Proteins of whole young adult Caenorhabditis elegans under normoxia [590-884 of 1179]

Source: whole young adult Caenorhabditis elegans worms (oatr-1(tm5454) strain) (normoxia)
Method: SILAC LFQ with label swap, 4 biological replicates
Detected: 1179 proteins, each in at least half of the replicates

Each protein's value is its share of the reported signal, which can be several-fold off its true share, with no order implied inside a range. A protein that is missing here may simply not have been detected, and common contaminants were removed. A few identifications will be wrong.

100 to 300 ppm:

| gene | name |
| --- | --- |
| acs-1 | Medium-chain acyl-CoA ligase ACSF2, mitochondrial |
| adah-1 | adenosine deaminase |
| alh-3 | 10-formyltetrahydrofolate dehydrogenase |
| aly-3 | Chromatin target of PRMT1 protein C-terminal domain-containing protein |
| aprt-1 | Adenine phosphoribosyltransferase |
| arf-5 | ADP-ribosylation factor |
| asg-1 | Probable ATP synthase subunit g 1, mitochondrial |
| atic-1 | Bifunctional purine biosynthesis protein ATIC |
| C01B10.11 | DUF7596 domain-containing protein |
| C04E6.5 | ubiquitinyl hydrolase 1 |
| C05D11.1 | Uncharacterized protein C05D11.1 |
| C18B2.5 | G domain-containing protein |
| C27H6.8 | MYG1 protein C27H6.8 |
| C29F7.3 | UMP-CMP kinase 1 |
| C32D5.8 | protein-disulfide reductase |
| CELE_F45H10.2 | Cytochrome b-c1 complex subunit 8 |
| CELE_F53F1.2 | NADP-dependent oxidoreductase domain-containing protein |
| CELE_K08D12.3 | CCHC-type domain-containing protein |
| CELE_VF13D12L.3 | Malate dehydrogenase |
| CELE_Y55F3AM.13 | FH2 domain-containing protein |
| col-92 | Nematode cuticle collagen N-terminal domain-containing protein |
| copa-1 | Coatomer subunit alpha |
| copg-1 | Probable coatomer subunit gamma |
| cpn-1 | CPN-1 |
| cpr-1 | Gut-specific cysteine proteinase |
| cpr-9 | Peptidase C1A papain C-terminal domain-containing protein |
| dpy-11 | Thioredoxin-related transmembrane protein 1 |
| dsc-4 | Microsomal triglyceride transfer protein homolog |
| egl-45 | Eukaryotic translation initiation factor 3 subunit A |
| eif-2A | Eukaryotic translation initiation factor 2A |
| eif-2beta | Eukaryotic translation initiation factor 2 subunit 2 |
| eif-3.I | Eukaryotic translation initiation factor 3 subunit I |
| eif-3.j | Eukaryotic translation initiation factor 3 30 kDa subunit |
| eif-6 | Eukaryotic translation initiation factor 6 |
| elo-6 | Long chain fatty acid elongase 6 |
| F23B12.7 | Uncharacterized protein F23B12.7 |
| F26H9.5 | Probable phosphoserine aminotransferase |
| gale-1 | UDP-glucose 4-epimerase |
| garr-1 | Probable H/ACA ribonucleoprotein complex subunit 1-like protein |
| gcn-1 | TOG domain-containing protein |
| gfat-2 | glutamine--fructose-6-phosphate transaminase (isomerizing) |
| glrx-10 | Glutaredoxin-1 |
| gsp-1 | Serine/threonine-protein phosphatase PP1-alpha |
| gst-27 | glutathione transferase |
| gst-36 | Probable glutathione S-transferase gst-36 |
| hadb-1 | Probable 3-ketoacyl-CoA thiolase |
| hint-1 | Histidine triad nucleotide-binding protein 1 |
| his-24 | Histone 24 |
| hmg-1.1 | HMG box domain-containing protein |
| idhg-1 | Isocitrate dehydrogenase [NAD] subunit, mitochondrial |
| immt-1 | MICOS complex subunit MIC60-1 |
| kin-19 | Casein kinase I isoform alpha |
| kin-3 | Casein kinase II subunit alpha |
| lec-8 | Probable galaptin lec-8 |
| lys-1 | Lysozyme-like protein 1 |
| maph-1.1 | Microtubule-associated protein homolog maph-1.1 |
| mbf-1 | HTH cro/C1-type domain-containing protein |
| mlc-5 | Myosin-2 essential light chain |
| moma-1 | MICOS complex subunit MIC27 |
| ndua-7 | NADH dehydrogenase [ubiquinone] 1 alpha subcomplex subunit 7 |
| ndua-8 | NADH dehydrogenase [ubiquinone] 1 alpha subcomplex subunit 8 |
| ndub-10 | NADH dehydrogenase [ubiquinone] 1 beta subcomplex subunit 10 |
| nduf-11 | Complex I-B14.7 |
| nduf-5 | NADH dehydrogenase [ubiquinone] iron-sulfur protein 5 |
| nduf-7 | Probable NADH dehydrogenase [ubiquinone] iron-sulfur protein 7, mitochondrial |
| nola-3 | Putative H/ACA ribonucleoprotein complex subunit 3 |
| nrfl-1 | Na(+)/H(+) exchange regulatory cofactor-like protein nrfl-1 |
| nspg-9 | DUF19 domain-containing protein |
| nsph-3.2 | Nematode Specific Peptide family |
| nsun-1 | 26S rRNA (cytosine-C(5))-methyltransferase nsun-1 |
| ntfc-1 | Cytosolic purine 5'-nucleotidase |
| nuo-2 | NADH dehydrogenase [ubiquinone] iron-sulfur protein 3, mitochondrial |
| nuo-4 | NADH dehydrogenase [ubiquinone] 1 alpha subcomplex subunit 10, mitochondrial |
| ogdh-2 | Probable 2-oxoadipate dehydrogenase complex component E1 homolog |
| pah-1 | Phenylalanine-4-hydroxylase |
| pas-2 | Proteasome subunit alpha type-2 |
| pbs-2 | Proteasome subunit beta type |
| pcn-1 | Proliferating cell nuclear antigen |
| perm-2 | Secreted protein |
| pfn-2 | Profilin-2 |
| pgm-1 | phosphoglucomutase (alpha-D-glucose-1,6-bisphosphate-dependent) |
| pyr-1 | Multifunctional protein pyr-1 |
| Q17686 | Aminoacylase-1 |
| rml-1 | UTP--glucose-1-phosphate uridylyltransferase |
| rml-3 | dTDP-4-dehydrorhamnose 3,5-epimerase |
| rpia-1 | Probable-ribose 5-phosphate isomerase |
| rpt-2 | Probable 26S proteasome regulatory subunit 4 |
| sar-1 | Small COPII coat GTPase SAR1 |
| sec-61.b | Protein transport protein Sec61 subunit beta |
| snr-2 | Probable small nuclear ribonucleoprotein-associated protein B |
| srap-1 | Apple domain-containing protein |
| sur-5 | Acetoacetyl-CoA synthetase |
| T19H12.2 | Acidic leucine-rich nuclear phosphoprotein 32-related protein 2 |
| T28D9.1 | Uncharacterized protein T28D9.1 |
| tcc-1 | Ribosome-binding protein 1 |
| tfg-1 | Protein tfg-1 |
| tspo-1 | TspO/MBR family protein |
| ttr-45 | Transthyretin-like family protein |
| ule-3 | Uterine Lumin Expressed/locailized |
| umps-1 | Uridine 5'-monophosphate synthase |
| unc-78 | Actin-interacting protein 1 |
| usp-14 | Ubiquitin carboxyl-terminal hydrolase 14 |
| xdh-1 | xanthine dehydrogenase |
| Y37D8A.2 | Putative phospholipase B-like 1 |
| Y48A6B.3 | Putative H/ACA ribonucleoprotein complex subunit 2-like protein |

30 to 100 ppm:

| gene | name |
| --- | --- |
| aagr-4 | Glycoside hydrolase family 31 N-terminal domain-containing protein |
| abce-1 | ABC transporter, class E |
| abcf-2 | ABC transporter domain-containing protein |
| AC3.5 | Aminopeptidase-like protein AC3.5 |
| acbp-3 | Acyl-CoA-binding protein homolog 3 |
| acox-1.1 | Acyl-coenzyme A oxidase acox-1.1 |
| acs-13 | Long-chain-fatty-acid--CoA ligase |
| acs-19 | Acetyl-coenzyme A synthetase |
| acs-4 | long-chain-fatty-acid--CoA ligase |
| acs-5 | Long-chain-fatty-acid--CoA ligase |
| adsl-1 | Adenylosuccinate lyase |
| agxt-1 | Serine--pyruvate aminotransferase |
| alg-1 | Protein argonaute |
| alh-10 | Aldehyde dehydrogenase domain-containing protein |
| alh-4 | Aldehyde dehydrogenase |
| aly-2 | Chromatin target of PRMT1 protein C-terminal domain-containing protein |
| ampd-1 | AMP deaminase |
| apb-1 | AP complex subunit beta |
| art-1 | Probable very-long-chain enoyl-CoA reductase art-1 |
| atad-3 | ATPase family AAA domain-containing protein 3 |
| atn-1 | Alpha-actinin, sarcomeric |
| baf-1 | Barrier-to-autointegration factor 1 |
| C39D10.7 | Chitin-binding type-2 domain-containing protein |
| cap-2 | F-actin-capping protein subunit beta |
| CELE_E01G4.6 | CPG4 domain-containing protein |
| CELE_E02D9.1 | K Homology domain-containing protein |
| CELE_F07A11.5 | Ribokinase |
| CELE_F23D12.11 | GLOBIN domain-containing protein |
| CELE_F40F8.5 | Expressed conserved protein |
| CELE_F42A10.5 | Protein CDV3 homolog |
| CELE_F48E8.3 | fumarate reductase (NADH) |
| CELE_F49E2.5 | Nucleolar protein 16 |
| CELE_F53F4.11 | Ribosomal L1 domain-containing protein |
| CELE_F55B11.2 | DUF19 domain-containing protein |
| CELE_H03A11.2 | NLPC_P60 domain-containing protein |
| CELE_R09H10.5 | EGF-like domain-containing protein |
| CELE_T24B8.3 | Prothymosin alpha |
| CELE_W03F9.4 | Choline/carnitine acyltransferase domain-containing protein |
| CELE_Y105C5B.5 | DUF4440 domain-containing protein |
| CELE_Y47G6A.21 | DeHydrogenases, Short chain |
| CELE_Y48G10A.1 | S-formylglutathione hydrolase |
| CELE_Y71H2AM.11 | Peptidase M20 dimerisation domain-containing protein |
| chch-3 | MICOS complex subunit MIC19 |
| chdp-1 | Calponin homology domain-containing protein |
| cif-1 | COP9/Signalosome and eIF3 complex-shared subunit 1 |
| cisd-3.2 | Iron-binding zinc finger CDGSH type domain-containing protein |
| clec-87 | C-type lectin domain-containing protein 87 |
| cmd-1 | Calmodulin |
| copb-1 | Coatomer subunit beta |
| cpn-4 | Calponin-homology (CH) domain-containing protein |
| cpz-2 | cathepsin X |
| csq-1 | Calsequestrin |
| csr-1 | Piwi domain-containing protein |
| ctps-1 | CTP synthase |
| ctsa-1.2 | Serine carboxypeptidase ctsa-1.2 |
| ctsa-2 | Carboxypeptidase |
| cuc-1 | Copper transport protein ATOX1 |
| cyn-6 | Peptidyl-prolyl cis-trans isomerase 6 |
| cysl-2 | Bifunctional L-3-cyanoalanine synthase/cysteine synthase |
| cysl-3 | Cysteine synthase 3 |
| cytb-5.2 | Cytochrome b5 heme-binding domain-containing protein |
| d1054.10 | DUF1525 domain-containing protein |
| dao-2 | Domain of unknown function DB domain-containing protein |
| dbt-1 | Lipoamide acyltransferase component of branched-chain alpha-keto acid dehydrogenase complex, mitochondrial |
| ddp-1 | Mitochondrial import inner membrane translocase subunit Tim8 |
| dhs-21 | L-xylulose reductase |
| dnj-12 | DNaJ domain (Prokaryotic heat shock protein) |
| dpf-5 | acylaminoacyl-peptidase |
| dpy-18 | Prolyl 4-hydroxylase subunit alpha-1 |
| drr-2 | RRM domain-containing protein |
| dss-1 | Probable 26S proteasome complex subunit dss-1 |
| ech-5 | Enoyl-CoA hydratase, mitochondrial |
| ego-1 | RNA-directed RNA polymerase |
| eif-3.D | Eukaryotic translation initiation factor 3 subunit D |
| eif-3.E | Eukaryotic translation initiation factor 3 subunit E |
| eif-3.F | Eukaryotic translation initiation factor 3 subunit F |
| eif-3.H | Eukaryotic translation initiation factor 3 subunit H |
| eif-3.K | Eukaryotic translation initiation factor 3 subunit K |
| eif-3.L | Eukaryotic translation initiation factor 3 subunit L |
| eif-4a3 | RNA helicase |
| emb-8 | NADPH--cytochrome P450 reductase |
| epi-1 | Laminin-like protein epi-1 |
| erfa-1 | Eukaryotic peptide chain release factor subunit 1 |
| F09E5.8 | Pyridoxal phosphate homeostasis protein |
| F33H2.3 | Acidic leucine-rich nuclear phosphoprotein 32-related protein 1 |
| F38B2.4 | Adenylate kinase isoenzyme 1 |
| fars-1 | phenylalanine--tRNA ligase |
| gas-1 | Probable NADH dehydrogenase [ubiquinone] iron-sulfur protein 2, mitochondrial |
| gcst-1 | Aminomethyltransferase |
| gfi-1 | ET module |
| glh-1 | ATP-dependent RNA helicase glh-1 |
| got-2.1 | Aspartate aminotransferase |
| gpx-2 | Glutathione peroxidase 2 |
| gst-26 | glutathione transferase |
| gyg-2 | glycogenin glucosyltransferase |
| hgo-1 | Homogentisate 1,2-dioxygenase |
| hrpk-1 | Heterogeneous nuclear ribonucleoprotein K homolog |
| icd-2 |  |
| idh-2 | Isocitrate dehydrogenase |
| imb-1 | Importin N-terminal domain-containing protein |
| K12H4.5 | Uncharacterized protein K12H4.5 |
| lam-2 | Laminin-like protein lam-2 |
| larp-1 | La-related protein 1 |
| lbp-3 | Fatty acid-binding protein homolog 3 |
| lbp-5 | Fatty acid-binding protein homolog 5 |
| lec-3 | 32 kDa beta-galactoside-binding lectin lec-3 |
| lmp-1 | LAMP family protein lmp-1 |
| lpd-5 | NADH dehydrogenase [ubiquinone] iron-sulfur protein 4, mitochondrial |
| mag-1 | Protein mago nashi homolog |
| marb-1 | Isochorismatase domain-containing protein 1 |
| mev-1 | Succinate dehydrogenase cytochrome b560 subunit, mitochondrial |
| mrpl-12 | Mitochondrial Ribosomal Protein, Large |
| msd-2 | MSP domain-containing protein |
| mtss-1 | Single-stranded DNA-binding protein, mitochondrial |
| mua-6 | Intermediate filament protein ifa-2 |
| ncs-2 | Neuronal calcium sensor 2 |
| ndab-1 | Acyl carrier protein |
| ndua-5 | Probable NADH dehydrogenase [ubiquinone] 1 alpha subcomplex subunit 5 |
| ndub-11 | NADH dehydrogenase [ubiquinone] 1 beta subcomplex subunit 11, mitochondrial |
| ndub-7 | NADH dehydrogenase [ubiquinone] 1 beta subcomplex subunit 7 |
| ndub-8 | NADH dehydrogenase [ubiquinone] 1 beta subcomplex subunit 8, mitochondrial |
| nduf-6 | Probable NADH dehydrogenase [ubiquinone] iron-sulfur protein 6, mitochondrial |
| nlt-1 | Non-specific lipid-transfer protein-like 1 |
| nmt-1 | Probable glycylpeptide N-tetradecanoyltransferase |
| nog-1 | Nucleolar GTP-binding protein 1 |
| nra-2 | Nicalin |
| nspg-10 | Secreted protein |
| nspg-14 | DUF19 domain-containing protein |
| nst-1 | Guanine nucleotide-binding protein-like 3 homolog |
| nsun-2 | tRNA (cytosine(34)-C(5))-methyltransferase |
| nucb-1 | NUCleoBindin homolog |
| nuo-6 | NADH dehydrogenase [ubiquinone] 1 beta subcomplex subunit 4 |
| osm-11 | Notch ligand osm-11 |
| ostb-1 | Dolichyl-diphosphooligosaccharide--protein glycosyltransferase 48 kDa subunit |
| oxy-5 | Uncharacterized protein |
| pfd-2 | Prefoldin subunit 2 |
| pfd-3 | Probable prefoldin subunit 3 |
| pfd-5 | Probable prefoldin subunit 5 |
| pfn-3 | Profilin-3 |
| pgl-1 | Guanyl-specific ribonuclease pgl-1 |
| ppm-1.A | Protein phosphatase ppm-1.A |
| pqn-59 | Prion-like (glutamine/asparagine-rich) domain bearing protein pqn-59 |
| prp-19 | Pre-mRNA-processing factor 19 |
| prx-19 | Putative peroxisomal biogenesis factor 19 |
| pycr-1 | Pyrroline-5-carboxylate reductase |
| R12E2.11 | Orotate phosphoribosyltransferase |
| rab-11.1 | Ras-related protein rab-11.1 |
| rho-1 | Ras-like GTP-binding protein rhoA |
| rop-1 | RNA-binding protein RO60 |
| rpn-12 | 26S proteasome non-ATPase regulatory subunit 8 |
| rpn-5 | PCI domain-containing protein |
| rpn-6.1 | Probable 26S proteasome regulatory subunit rpn-6.1 |
| rpn-7 | 26S proteasome non-ATPase regulatory subunit 6 |
| rpn-8 | 26S proteasome non-ATPase regulatory subunit 7 |
| rpn-9 | 26S proteasome non-ATPase regulatory subunit 13 |
| rpt-1 | 26S proteasome regulatory subunit 7 |
| rpt-4 | Probable 26S proteasome regulatory subunit 10B |
| rpt-6 | 26S proteasome regulatory subunit 8 |
| rsp-3 | Probable splicing factor, arginine/serine-rich 3 |
| skr-1 | Skp1-related protein |
| snr-1 | Small nuclear ribonucleoprotein Sm D3 |
| snr-4 | Probable small nuclear ribonucleoprotein Sm D2 |
| snr-6 | Probable small nuclear ribonucleoprotein E |
| spig-20 | Neuropeptide-Like Protein |
| spp-5 | Saposin B-type domain-containing protein |
| sqv-4 | UDP-glucose 6-dehydrogenase |
| ssp-9 | Sperm-specific class P protein 9/11 |
| T26C12.1 | 2-hydroxyacyl-CoA lyase 2 |
| tag-18 | Uncharacterized protein |
| tba-7 | Tubulin alpha chain |
| tbb-1 | Tubulin beta chain |
| trap-2 | Translocon-associated protein subunit beta |
| ttr-18 | Transthyretin-like family protein |
| ttr-2 | Transthyretin-like protein 2 |
| ttr-41 | Transthyretin-like family protein |
| ttr-48 | Transthyretin-like family protein |
| ttr-6 | Transthyretin-like family protein |
| txdc-12.2 | Thioredoxin domain-containing protein |
| ubc-18 | Ubiquitin-conjugating enzyme E2 ubc-18 |
| ucr-2.3 | Peptidase M16 N-terminal domain-containing protein |
| uggt-1 | UDP-Glucose Glycoprotein glucosylTransferase |
| unc-108 | Ras-related protein Rab-2 |
| upp-1 | Uridine and thymidine phosphorylase |
| vha-16 | V-type proton ATPase subunit |
| wah-1 | Pyr_redox_2 domain-containing protein |
| xpo-1 | Importin N-terminal domain-containing protein |
| Y43F8C.13 | Nucleoside hydrolase |
| Y54F10AM.8 | Putative phospholipase B-like 3 |
| Y57G11C.3 | Putative 6-phosphogluconolactonase |
| ZK1307.1 | Uncharacterized protein ZK1307.1 |